LPS 20:4

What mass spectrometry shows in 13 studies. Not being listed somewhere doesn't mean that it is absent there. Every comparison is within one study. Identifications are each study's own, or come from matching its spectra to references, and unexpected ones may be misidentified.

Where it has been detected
liver (Mus musculus)	6 studies
hippocampus (Homo sapiens)	1 study
aortic valve (Homo sapiens)	1 study
blood (Homo sapiens)	1 study
kidney (Mus musculus)	1 study
epididymal adipose tissue (Mus musculus)	1 study
cerebral cortex (Mus musculus)	1 study
skeletal muscle (Mus musculus)	1 study
cortical neurons (Mus musculus)	1 study
liver tumor (Mus musculus)	1 study
blood serum (Rattus norvegicus)	1 study

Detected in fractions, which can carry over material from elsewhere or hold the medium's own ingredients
frontal cortex, extracellular vesicles (Homo sapiens)	1 study

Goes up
fibrotic vs mildly diseased section — bicuspid aortic valve tissue from female patients with fibro-calcific aortic valve disease — 2.5× (n=4)

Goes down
Fads2 knockout vs wild type — kidney of 8-10 week old male C57BL/6J mice — 3.7× (n=3)
Fads2 knockout vs wild type — liver of 8-10 week old male C57BL/6J mice — 4.5× (n=3)